Ibuprofen

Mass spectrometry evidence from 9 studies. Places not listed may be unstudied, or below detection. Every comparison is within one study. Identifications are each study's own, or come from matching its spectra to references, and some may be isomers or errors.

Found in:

- blood plasma (Homo sapiens) [5 studies]
- blood serum (Homo sapiens) [1 study]
- feces (Homo sapiens) [1 study]
- urine (Homo sapiens) [1 study]

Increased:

- flag leaves of stay-green bread wheat genotype; high temperature vs control temperature, 10 days: 1.7x (n=6)